**Protein content of human MDA-MB-231 breast cancer cells treated with control siRNA (1 to 265 of 6642)**

MDA-MB-231 is a highly invasive, triple-negative human breast adenocarcinoma line with mesenchymal features. These cells received a non-targeting control siRNA as the reference for a CD44 knockdown experiment and were analysed as whole-cell lysates.

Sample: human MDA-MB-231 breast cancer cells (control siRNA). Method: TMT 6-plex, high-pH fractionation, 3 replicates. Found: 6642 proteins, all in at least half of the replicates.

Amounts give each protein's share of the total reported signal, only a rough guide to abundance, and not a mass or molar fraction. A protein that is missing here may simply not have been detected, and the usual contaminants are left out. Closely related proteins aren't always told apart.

| rank | symbol | share (ppm) |
| --- | --- | --- |
| 1 | AHNAK | 7500 |
| 2 | HSP90AB1 | 7400 |
| 3 | ACTB | 7100 |
| 4 | PLEC | 6900 |
| 5 | MYH9 | 6800 |
| 6 | PKM | 6600 |
| 7 | VIM | 6200 |
| 8 | HSPA8 | 6100 |
| 9 | ENO1 | 5000 |
| 10 | GAPDH | 4500 |
| 11 | DYNC1H1 | 4500 |
| 12 | TUBB4B | 4400 |
| 13 | TUBA1C | 4400 |
| 14 | FLNB | 4300 |
| 15 | FLNA | 4200 |
| 16 | EEF2 | 3700 |
| 17 | HSPD1 | 3700 |
| 18 | ACTN4 | 3600 |
| 19 | FLNC | 3300 |
| 20 | TLN1 | 3300 |
| 21 | ANXA2 | 3200 |
| 22 | CLTC | 3200 |
| 23 | H2BC13 | 3200 |
| 24 | NCL | 3000 |
| 25 | LDHA | 2800 |
| 26 | HSPA5 | 2700 |
| 27 | HSP90B1 | 2600 |
| 28 | PGK1 | 2500 |
| 29 | PRKDC | 2500 |
| 30 | MSN | 2500 |
| 31 | LMNA | 2500 |
| 32 | VCP | 2500 |
| 33 | IQGAP1 | 2400 |
| 34 | YWHAE | 2400 |
| 35 | ALDOA | 2300 |
| 36 | EIF4A1 | 2200 |
| 37 | HSPA9 | 2200 |
| 38 | H4C1 | 2200 |
| 39 | PPIA | 2100 |
| 40 | HSP90AA1 | 2100 |
| 41 | YWHAZ | 2100 |
| 42 | NAMPT | 2100 |
| 43 | RRBP1 | 2100 |
| 44 | P4HB | 2000 |
| 45 | CFL1 | 2000 |
| 46 | HNRNPA2B1 | 2000 |
| 47 | NPM1 | 2000 |
| 48 | SPTAN1 | 2000 |
| 49 | VCL | 1800 |
| 50 | LDHB | 1800 |
| 51 | CCT8 | 1700 |
| 52 | NME1-NME2 | 1700 |
| 53 | ANXA1 | 1700 |
| 54 | LRPPRC | 1700 |
| 55 | CANX | 1700 |
| 56 | SPTBN1 | 1700 |
| 57 | HNRNPU | 1700 |
| 58 | EIF4G1 | 1700 |
| 59 | MYOF | 1700 |
| 60 | ANXA6 | 1700 |
| 61 | STIP1 | 1700 |
| 62 | KRT8 | 1600 |
| 63 | FASN | 1600 |
| 64 | GCN1 | 1600 |
| 65 | PRDX1 | 1600 |
| 66 | H1-4 | 1600 |
| 67 | KRT18 | 1600 |
| 68 | TKT | 1600 |
| 69 | PARP1 | 1500 |
| 70 | CALR | 1500 |
| 71 | UBA1 | 1500 |
| 72 | HNRNPK | 1500 |
| 73 | EPRS1 | 1500 |
| 74 | RPS27A | 1500 |
| 75 | HSPA4 | 1400 |
| 76 | MAP4 | 1400 |
| 77 | MACF1 | 1400 |
| 78 | ACTN1 | 1400 |
| 79 | PDIA3 | 1400 |
| 80 | PDIA4 | 1400 |
| 81 | EIF3A | 1400 |
| 82 | PABPC1 | 1400 |
| 83 | PFN1 | 1400 |
| 84 | ANXA5 | 1400 |
| 85 | ATP1A1 | 1400 |
| 86 | CCT2 | 1400 |
| 87 | TFRC | 1400 |
| 88 | MKI67 | 1400 |
| 89 | TARS1 | 1300 |
| 90 | TGM2 | 1300 |
| 91 | ACTC1 | 1300 |
| 92 | CCT3 | 1300 |
| 93 | CSE1L | 1300 |
| 94 | ACLY | 1300 |
| 95 | MAP1B | 1300 |
| 96 | RPL3 | 1300 |
| 97 | WDR1 | 1300 |
| 98 | EHD1 | 1300 |
| 99 | CCT7 | 1300 |
| 100 | TUBB | 1300 |
| 101 | PRPF8 | 1300 |
| 102 | XRCC6 | 1300 |
| 103 | SNRNP200 | 1300 |
| 104 | TPR | 1300 |
| 105 | DDX21 | 1300 |
| 106 | HNRNPC | 1200 |
| 107 | KPNB1 | 1200 |
| 108 | HNRNPM | 1200 |
| 109 | EEF1G | 1200 |
| 110 | GDI2 | 1200 |
| 111 | IPO5 | 1200 |
| 112 | TCP1 | 1200 |
| 113 | MDH2 | 1200 |
| 114 | CALM2 | 1200 |
| 115 | CAP1 | 1200 |
| 116 | HUWE1 | 1200 |
| 117 | DDX5 | 1200 |
| 118 | SND1 | 1200 |
| 119 | SSB | 1200 |
| 120 | VDAC1 | 1200 |
| 121 | PGAM1 | 1200 |
| 122 | EIF5A | 1200 |
| 123 | DHX9 | 1200 |
| 124 | TOP2A | 1200 |
| 125 | CLIC1 | 1200 |
| 126 | EEF1D | 1100 |
| 127 | HYOU1 | 1100 |
| 128 | RPS3 | 1100 |
| 129 | KIF5B | 1100 |
| 130 | GPI | 1100 |
| 131 | CKAP4 | 1100 |
| 132 | RPS3A | 1100 |
| 133 | CCT5 | 1100 |
| 134 | CCT6A | 1100 |
| 135 | CKAP5 | 1100 |
| 136 | SLC25A6 | 1100 |
| 137 | CCT4 | 1100 |
| 138 | KTN1 | 1100 |
| 139 | RPL4 | 1100 |
| 140 | XRCC5 | 1000 |
| 141 | TPI1 | 1000 |
| 142 | RPS2 | 1000 |
| 143 | SMC2 | 1000 |
| 144 | RPL7 | 1000 |
| 145 | HSPH1 | 1000 |
| 146 | RACK1 | 1000 |
| 147 | ATP2A2 | 1000 |
| 148 | IARS1 | 1000 |
| 149 | RPS4X | 1000 |
| 150 | ILF3 | 1000 |
| 151 | DDX3X | 1000 |
| 152 | EZR | 1000 |
| 153 | TPM4 | 1000 |
| 154 | PFKP | 990 |
| 155 | PLS3 | 990 |
| 156 | HSPE1 | 980 |
| 157 | H2AC18 | 980 |
| 158 | AHCY | 980 |
| 159 | PAICS | 980 |
| 160 | COPA | 970 |
| 161 | TXNRD1 | 970 |
| 162 | GSTP1 | 970 |
| 163 | GARS1 | 950 |
| 164 | HNRNPA1 | 950 |
| 165 | COPB1 | 950 |
| 166 | LARS1 | 940 |
| 167 | RPL6 | 940 |
| 168 | HNRNPD | 940 |
| 169 | EIF5B | 940 |
| 170 | SERPINH1 | 930 |
| 171 | PDCD6IP | 930 |
| 172 | PSMD2 | 920 |
| 173 | RPL23A | 920 |
| 174 | HNRNPR | 920 |
| 175 | RPL5 | 920 |
| 176 | LGALS1 | 910 |
| 177 | AKR1B1 | 910 |
| 178 | NUMA1 | 900 |
| 179 | TAGLN2 | 900 |
| 180 | RPLP0 | 900 |
| 181 | DHX15 | 900 |
| 182 | IMMT | 890 |
| 183 | KRT7 | 880 |
| 184 | PA2G4 | 880 |
| 185 | SERBP1 | 880 |
| 186 | RAB1B | 880 |
| 187 | RANBP2 | 870 |
| 188 | EEF1B2 | 870 |
| 189 | EIF3B | 870 |
| 190 | YARS1 | 870 |
| 191 | VARS1 | 870 |
| 192 | TALDO1 | 860 |
| 193 | FKBP4 | 850 |
| 194 | HLA-A | 840 |
| 195 | RPL17 | 840 |
| 196 | PPIB | 840 |
| 197 | YBX1 | 840 |
| 198 | LMNB1 | 830 |
| 199 | HSPA1A | 830 |
| 200 | SF3B1 | 830 |
| 201 | MTHFD1 | 830 |
| 202 | CAND1 | 830 |
| 203 | SH3KBP1 | 820 |
| 204 | GART | 820 |
| 205 | RPS6 | 820 |
| 206 | MATR3 | 820 |
| 207 | GANAB | 820 |
| 208 | RARS1 | 820 |
| 209 | TCOF1 | 810 |
| 210 | HDLBP | 810 |
| 211 | HNRNPH1 | 810 |
| 212 | SMC4 | 810 |
| 213 | PRDX6 | 800 |
| 214 | TUBA1A | 800 |
| 215 | LMNB2 | 800 |
| 216 | CD44 | 800 |
| 217 | PSMC1 | 790 |
| 218 | MYH10 | 790 |
| 219 | XPO1 | 790 |
| 220 | PCNA | 780 |
| 221 | RPS19 | 780 |
| 222 | ATP5F1A | 780 |
| 223 | PPP2R1A | 770 |
| 224 | CAD | 770 |
| 225 | DDB1 | 770 |
| 226 | H3C1 | 770 |
| 227 | KHSRP | 770 |
| 228 | ITGB1 | 770 |
| 229 | RPS8 | 770 |
| 230 | RPL7A | 770 |
| 231 | EIF3C | 770 |
| 232 | HNRNPL | 760 |
| 233 | SMC1A | 760 |
| 234 | PSMC3 | 760 |
| 235 | ASNS | 760 |
| 236 | DDX46 | 760 |
| 237 | PYGL | 750 |
| 238 | IMPDH2 | 750 |
| 239 | AP2B1 | 750 |
| 240 | MYBBP1A | 750 |
| 241 | ARF1 | 740 |
| 242 | SLC25A3 | 740 |
| 243 | C1QBP | 740 |
| 244 | ITPR3 | 740 |
| 245 | RBMX | 740 |
| 246 | CAPN2 | 730 |
| 247 | PTBP1 | 730 |
| 248 | DDX39B | 730 |
| 249 | BCAP31 | 730 |
| 250 | HK1 | 730 |
| 251 | TOP1 | 720 |
| 252 | NAA15 | 720 |
| 253 | OLA1 | 720 |
| 254 | RPLP2 | 720 |
| 255 | SMC3 | 720 |
| 256 | RPL10A | 710 |
| 257 | ABCE1 | 700 |
| 258 | PSMD3 | 700 |
| 259 | SHMT2 | 700 |
| 260 | CTSD | 700 |
| 261 | NIBAN2 | 700 |
| 262 | RPS9 | 700 |
| 263 | MYL12A | 700 |
| 264 | USP14 | 700 |
| 265 | RPS11 | 700 |

Vimentin and filamin C rank among the most abundant proteins alongside actin, myosin-9, AHNAK and plectin. This fits the mesenchymal, claudin-low character of the line.